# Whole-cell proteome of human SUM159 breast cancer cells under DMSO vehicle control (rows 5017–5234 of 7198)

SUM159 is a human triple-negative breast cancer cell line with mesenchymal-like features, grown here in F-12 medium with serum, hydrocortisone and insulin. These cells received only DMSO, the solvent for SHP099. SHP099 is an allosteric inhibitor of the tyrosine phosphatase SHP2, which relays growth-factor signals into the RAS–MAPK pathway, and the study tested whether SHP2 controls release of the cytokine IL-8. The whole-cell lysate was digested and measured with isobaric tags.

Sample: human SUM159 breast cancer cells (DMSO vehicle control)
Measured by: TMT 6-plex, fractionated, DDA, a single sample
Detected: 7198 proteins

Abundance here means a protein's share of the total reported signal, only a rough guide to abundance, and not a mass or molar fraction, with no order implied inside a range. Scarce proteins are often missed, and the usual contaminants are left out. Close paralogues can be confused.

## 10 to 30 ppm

| Symbol | Protein id | Protein |
| --- | --- | --- |
| ABHD12 | Q8N2K0 | Lysophosphatidylserine lipase ABHD12 |
| ABL2 | P42684 | Tyrosine-protein kinase ABL2 |
| ACTR5 | Q9H9F9 | Actin-related protein 5 |
| ACTR6 | Q9GZN1 | Actin-related protein 6 |
| ADAM15 | Q13444 | Disintegrin and metalloproteinase domain-containing protein 15 |
| ADAT2 | Q7Z6V5 | tRNA-specific adenosine deaminase 2 |
| AMFR | Q9UKV5 | E3 ubiquitin-protein ligase AMFR |
| ANAPC10 | Q9UM13 | Anaphase-promoting complex subunit 10 |
| AP1S2 | P56377 | AP-1 complex subunit sigma-2 |
| ARFIP2 | A0A087X1E4 | Arfaptin-2 |
| ARHGAP29 | Q52LW3 | Rho GTPase-activating protein 29 |
| ATRIP | Q8WXE1 | ATR-interacting protein |
| AVL9 | Q8NBF6 | Late secretory pathway protein AVL9 homolog |
| BABAM2 | Q9NXR7 | BRISC and BRCA1-A complex member 2 |
| BIN3 | Q9NQY0 | Bridging integrator 3 |
| BMP1 | P13497 | Bone morphogenetic protein 1 |
| BNIP2 | J3KN59 | BCL2/adenovirus E1B 19 kDa protein-interacting protein 2 |
| BRPF1 | P55201 | Peregrin |
| C11orf68 | Q9H3H3 | UPF0696 protein C11orf68 |
| C18orf32 | Q8TCD1 | UPF0729 protein C18orf32 |
| C8orf33 | Q9H7E9 | UPF0488 protein C8orf33 |
| CABIN1 | Q9Y6J0 | Calcineurin-binding protein cabin-1 |
| CBLB | Q13191 | E3 ubiquitin-protein ligase CBL-B |
| CCBL1 | B7Z4W5 | Cysteine conjugate-beta lyase cytoplasmic (Glutamine transaminase K, kyneurenine aminotransferase), isoform CRA_b |
| CCDC57 | Q2TAC2 | Coiled-coil domain-containing protein 57 |
| CCN2 | P29279 | CCN family member 2 |
| CCNC | P24863 | Cyclin-C |
| CCPG1 | Q9ULG6 | Cell cycle progression protein 1 |
| CD58 | P19256 | Lymphocyte function-associated antigen 3 |
| CDC25C | P30307 | M-phase inducer phosphatase 3 |
| CEBPD | P49716 | CCAAT/enhancer-binding protein delta |
| CHURC1 | Q8WUH1 | Protein Churchill |
| CIAO2B | Q9Y3D0 | Cytosolic iron-sulfur assembly component 2B |
| CINP | Q9BW66 | Cyclin-dependent kinase 2-interacting protein |
| CKS2 | P33552 | Cyclin-dependent kinases regulatory subunit 2 |
| CMC2 | Q9NRP2 | COX assembly mitochondrial protein 2 homolog |
| COA5 | Q86WW8 | Cytochrome c oxidase assembly factor 5 |
| CRELD2 | Q6UXH1 | Protein disulfide isomerase CRELD2 |
| CRTC3 | Q6UUV7 | CREB-regulated transcription coactivator 3 |
| CUTA | O60888 | Protein CutA |
| DAGLB | Q8NCG7 | Diacylglycerol lipase-beta |
| DAP | P51397 | Death-associated protein 1 |
| DDX25 | Q9UHL0 | ATP-dependent RNA helicase DDX25 |
| DECR2 | Q9NUI1 | Peroxisomal 2,4-dienoyl-CoA reductase [(3E)-enoyl-CoA-producing] |
| DENND4A | A0A0U1RR27 | C-myc promoter-binding protein |
| DIPK2A | Q8NDZ4 | Divergent protein kinase domain 2A |
| DNA2 | P51530 | DNA replication ATP-dependent helicase/nuclease DNA2 |
| DOHH | Q9BU89 | Deoxyhypusine hydroxylase |
| DOT1L | Q8TEK3 | Histone-lysine N-methyltransferase, H3 lysine-79 specific |
| DSCC1 | Q9BVC3 | Sister chromatid cohesion protein DCC1 |
| DYRK1A | Q13627 | Dual specificity tyrosine-phosphorylation-regulated kinase 1A |
| E2F4 | Q16254 | Transcription factor E2F4 |
| E2F7 | Q96AV8 | Transcription factor E2F7 |
| ECSIT | Q9BQ95 | Evolutionarily conserved signaling intermediate in Toll pathway, mitochondrial |
| EED | O75530 | Polycomb protein EED |
| ELP6 | Q0PNE2 | Elongator complex protein 6 |
| ERCC8 | Q13216 | DNA excision repair protein ERCC-8 |
| EVI5 | O60447 | Ecotropic viral integration site 5 protein homolog |
| F8A1 | P23610 | 40-kDa huntingtin-associated protein |
| FAM204A | Q9H8W3 | Protein FAM204A |
| FAM234A | Q9H0X4 | Protein FAM234A |
| FAM83G | A6ND36 | Protein FAM83G |
| FBXO22 | Q8NEZ5 | F-box only protein 22 |
| FBXO28 | Q9NVF7 | F-box only protein 28 |
| FBXW9 | Q5XUX1 | F-box/WD repeat-containing protein 9 |
| FEM1A | Q9BSK4 | Protein fem-1 homolog A |
| FOPNL | I3NI25 | LisH domain-containing protein FOPNL |
| FOXJ3 | Q9UPW0 | Forkhead box protein J3 |
| FPGS | Q05932 | Folylpolyglutamate synthase, mitochondrial |
| GALNT5 | Q7Z7M9 | Polypeptide N-acetylgalactosaminyltransferase 5 |
| GFER | P55789 | FAD-linked sulfhydryl oxidase ALR |
| GINS1 | Q14691 | DNA replication complex GINS protein PSF1 |
| GM2A | P17900 | Ganglioside GM2 activator |
| GMEB2 | Q9UKD1 | Glucocorticoid modulatory element-binding protein 2 |
| GMPPA | Q96IJ6 | Mannose-1-phosphate guanylyltransferase regulatory subunit alpha |
| GNA12 | Q03113 | Guanine nucleotide-binding protein subunit alpha-12 |
| GNB1L | Q9BYB4 | Guanine nucleotide-binding protein subunit beta-like protein 1 |
| GPBP1 | D4PHA4 | GC-rich promoter binding protein 1, isoform CRA_c |
| GPRIN1 | Q7Z2K8 | G protein-regulated inducer of neurite outgrowth 1 |
| GSTT2 | P0CG29 | Glutathione S-transferase theta-2 |
| HACD3 | Q9P035 | Very-long-chain (3R)-3-hydroxyacyl-CoA dehydratase 3 |
| HAUS1 | Q96CS2 | HAUS augmin-like complex subunit 1 |
| HAUS7 | Q99871 | HAUS augmin-like complex subunit 7 |
| HDAC7 | J3KPH8 | Histone deacetylase |
| HPSE | Q9Y251 | Heparanase |
| HYLS1 | Q96M11 | Centriolar and ciliogenesis-associated protein HYLS1 |
| IAH1 | Q2TAA2 | Isoamyl acetate-hydrolyzing esterase 1 homolog |
| IFNGR1 | P15260 | Interferon gamma receptor 1 |
| IL1RAP | Q9NPH3 | Interleukin-1 receptor accessory protein |
| INTS10 | Q9NVR2 | Integrator complex subunit 10 |
| INTS7 | Q9NVH2 | Integrator complex subunit 7 |
| INTS8 | Q75QN2 | Integrator complex subunit 8 |
| ISCA1 | Q9BUE6 | Iron-sulfur cluster assembly 1 homolog, mitochondrial |
| ISCA2 | Q86U28 | Iron-sulfur cluster assembly 2 homolog, mitochondrial |
| ISOC1 | Q96CN7 | Isochorismatase domain-containing protein 1 |
| JMY | Q8N9B5 | Junction-mediating and -regulatory protein |
| K7EQZ3 | K7EQZ3 | Kunitz-type protease inhibitor 2 |
| KAT6A | Q92794 | Histone acetyltransferase KAT6A |
| KATNA1 | O75449 | Katanin p60 ATPase-containing subunit A1 |
| KCNQ5 | A0A0A0MRC8 | Potassium voltage-gated channel subfamily KQT member 5 |
| KIAA0319L | Q8IZA0 | Dyslexia-associated protein KIAA0319-like protein |
| LARP1B | Q659C4 | La-related protein 1B |
| LIN54 | Q6MZP7 | Protein lin-54 homolog |
| LRRC8D | Q7L1W4 | Volume-regulated anion channel subunit LRRC8D |
| MACO1 | Q8N5G2 | Macoilin |
| MALSU1 | Q96EH3 | Mitochondrial assembly of ribosomal large subunit protein 1 |
| MANBA | O00462 | Beta-mannosidase |
| MARS2 | Q96GW9 | Methionine--tRNA ligase, mitochondrial |
| MEAF6 | Q9HAF1 | Chromatin modification-related protein MEAF6 |
| MED22 | Q15528 | Mediator of RNA polymerase II transcription subunit 22 |
| MED25 | Q71SY5 | Mediator of RNA polymerase II transcription subunit 25 |
| METTL15 | A6NJ78 | 12S rRNA N(4)-cytidine methyltransferase METTL15 |
| METTL7B | A0A087WZT2 | Methyltransferase-like protein 7B |
| MFSD6 | Q6ZSS7 | Major facilitator superfamily domain-containing protein 6 |
| MID1 | O15344 | E3 ubiquitin-protein ligase Midline-1 |
| MINDY3 | Q9H8M7 | Ubiquitin carboxyl-terminal hydrolase MINDY-3 |
| MKL1 | W0Z7M9 | MKL/myocardin-like protein 1 |
| MLX | Q9UH92 | Max-like protein X |
| MPHOSPH9 | Q99550 | M-phase phosphoprotein 9 |
| NCOA6 | Q14686 | Nuclear receptor coactivator 6 |
| NECTIN2 | Q92692 | Nectin-2 |
| NEK7 | Q8TDX7 | Serine/threonine-protein kinase Nek7 |
| NEXN | Q0ZGT2 | Nexilin |
| NFATC3 | Q12968 | Nuclear factor of activated T-cells, cytoplasmic 3 |
| NME3 | Q13232 | Nucleoside diphosphate kinase 3 |
| NOL3 | O60936 | Nucleolar protein 3 |
| NQO2 | P16083 | Ribosyldihydronicotinamide dehydrogenase [quinone] |
| NSD1 | Q96L73 | Histone-lysine N-methyltransferase, H3 lysine-36 specific |
| NSMCE2 | Q96MF7 | E3 SUMO-protein ligase NSE2 |
| NTHL1 | P78549 | Endonuclease III-like protein 1 |
| NTPCR | Q9BSD7 | Cancer-related nucleoside-triphosphatase |
| OGFRL1 | Q5TC84 | Opioid growth factor receptor-like protein 1 |
| P3H4 | Q92791 | Endoplasmic reticulum protein SC65 |
| PANK2 | Q9BZ23 | Pantothenate kinase 2, mitochondrial |
| PCYOX1L | Q8NBM8 | Prenylcysteine oxidase 1-like |
| PDCL | Q13371 | Phosducin-like protein |
| PDE4DIP | Q5VU43 | Myomegalin |
| PDPK1 | O15530 | 3-phosphoinositide-dependent protein kinase 1 |
| PDPN | E7ETC6 | Podoplanin |
| PEG10 | A0A087WX23 | Retrotransposon-derived protein PEG10 |
| PEX1 | O43933 | Peroxisomal ATPase PEX1 |
| PEX16 | Q9Y5Y5 | Peroxisomal membrane protein PEX16 |
| PHF2 | O75151 | Lysine-specific demethylase PHF2 |
| PIK3CD | F8W9P4 | Phosphatidylinositol 4,5-bisphosphate 3-kinase catalytic subunit delta isoform |
| PKP4 | A0A0D9SF60 | Plakophilin-4 |
| PLPP3 | O14495 | Phospholipid phosphatase 3 |
| POGK | Q9P215 | Pogo transposable element with KRAB domain |
| POLR3K | Q9Y2Y1 | DNA-directed RNA polymerase III subunit RPC10 |
| PROCR | Q9UNN8 | Endothelial protein C receptor |
| PSMG4 | Q5JS54 | Proteasome assembly chaperone 4 |
| PTPMT1 | Q8WUK0 | Phosphatidylglycerophosphatase and protein-tyrosine phosphatase 1 |
| R3HCC1 | A0A0R4J2E2 | R3H and coiled-coil domain-containing protein 1 |
| RAB6C | Q9H0N0 | Ras-related protein Rab-6C |
| RABEPK | Q7Z6M1 | Rab9 effector protein with kelch motifs |
| RABGEF1 | Q9UJ41 | Rab5 GDP/GTP exchange factor |
| RANBP10 | R4GMX8 | Ran-binding protein 10 |
| RASSF1 | Q9NS23 | Ras association domain-containing protein 1 |
| RBBP8 | I6L8A6 | DNA endonuclease RBBP8 |
| RBIS | Q8N0T1 | Ribosomal biogenesis factor |
| RBMS2 | Q15434 | RNA-binding motif, single-stranded-interacting protein 2 |
| RBMXL1 | Q96E39 | RNA binding motif protein, X-linked-like-1 |
| RC3H2 | Q9HBD1 | Roquin-2 |
| RCC1L | Q96I51 | RCC1-like G exchanging factor-like protein |
| RCHY1 | Q96PM5 | RING finger and CHY zinc finger domain-containing protein 1 |
| RELL1 | Q8IUW5 | RELT-like protein 1 |
| RFX1 | P22670 | MHC class II regulatory factor RFX1 |
| RGPD1 | F8VYC4 | RANBP2-like and GRIP domain-containing protein 1 |
| RING1 | Q06587 | E3 ubiquitin-protein ligase RING1 |
| RIOK3 | O14730 | Serine/threonine-protein kinase RIO3 |
| RIOX1 | Q9H6W3 | Ribosomal oxygenase 1 |
| RNF123 | Q5XPI4 | E3 ubiquitin-protein ligase RNF123 |
| RPS6KC1 | Q96S38 | Ribosomal protein S6 kinase delta-1 |
| SAMD4B | Q5PRF9 | Protein Smaug homolog 2 |
| SERF1A | O75920 | Small EDRK-rich factor 1 |
| SGMS1 | Q86VZ5 | Phosphatidylcholine:ceramide cholinephosphotransferase 1 |
| SKP2 | A0A0A0MTL5 | S-phase kinase-associated protein 2 |
| SLC35C1 | Q96A29 | GDP-fucose transporter 1 |
| SLCO4A1 | Q96BD0 | Solute carrier organic anion transporter family member 4A1 |
| SMG9 | Q9H0W8 | Nonsense-mediated mRNA decay factor SMG9 |
| SMYD5 | Q6GMV2 | Protein-lysine N-trimethyltransferase SMYD5 |
| SNAPC4 | Q5SXM2 | snRNA-activating protein complex subunit 4 |
| SP1 | P08047 | Transcription factor Sp1 |
| SP140L | Q9H930 | Nuclear body protein SP140-like protein |
| SPAG1 | Q07617 | Sperm-associated antigen 1 |
| SPG21 | Q9NZD8 | Maspardin |
| SPRYD4 | Q8WW59 | SPRY domain-containing protein 4 |
| SRA1 | Q9HD15 | Steroid receptor RNA activator 1 |
| SRXN1 | Q9BYN0 | Sulfiredoxin-1 |
| STAT5B | P51692 | Signal transducer and activator of transcription 5B |
| STK11IP | Q8N1F8 | Serine/threonine-protein kinase 11-interacting protein |
| STK17B | O94768 | Serine/threonine-protein kinase 17B |
| STXBP4 | Q6ZWJ1 | Syntaxin-binding protein 4 |
| TAB1 | Q15750 | TGF-beta-activated kinase 1 and MAP3K7-binding protein 1 |
| TBC1D10B | Q4KMP7 | TBC1 domain family member 10B |
| TBC1D22A | Q8WUA7 | TBC1 domain family member 22A |
| TBC1D2B | Q9UPU7 | TBC1 domain family member 2B |
| TCF25 | Q9BQ70 | Ribosome quality control complex subunit TCF25 |
| TMEM201 | Q5SNT2 | Transmembrane protein 201 |
| TNFRSF1A | P19438 | Tumor necrosis factor receptor superfamily member 1A |
| TOM1L1 | O75674 | TOM1-like protein 1 |
| TOP3A | Q13472 | DNA topoisomerase 3-alpha |
| TRAPPC6B | Q86SZ2 | Trafficking protein particle complex subunit 6B |
| TRIM58 | Q8NG06 | E3 ubiquitin-protein ligase TRIM58 |
| TSR3 | Q9UJK0 | 18S rRNA aminocarboxypropyltransferase |
| TUBAL3 | A6NHL2 | Tubulin alpha chain-like 3 |
| TUBGCP5 | A0A087X1Z1 | Gamma-tubulin complex component |
| UEVLD | Q8IX04 | Ubiquitin-conjugating enzyme E2 variant 3 |
| UGGT2 | Q9NYU1 | UDP-glucose:glycoprotein glucosyltransferase 2 |
| UQCC3 | Q6UW78 | Ubiquinol-cytochrome-c reductase complex assembly factor 3 |
| USP32 | Q8NFA0 | Ubiquitin carboxyl-terminal hydrolase 32 |
| VPS25 | Q9BRG1 | Vacuolar protein-sorting-associated protein 25 |
| VTI1B | Q9UEU0 | Vesicle transport through interaction with t-SNAREs homolog 1B |
| WARS2 | Q9UGM6 | Tryptophan--tRNA ligase, mitochondrial |
| WDFY3 | Q8IZQ1 | WD repeat and FYVE domain-containing protein 3 |
| WDR35 | Q9P2L0 | WD repeat-containing protein 35 |
| ZNF532 | Q9HCE3 | Zinc finger protein 532 |
| ZNF687 | Q8N1G0 | Zinc finger protein 687 |
| ZYG11B | Q9C0D3 | Protein zyg-11 homolog B |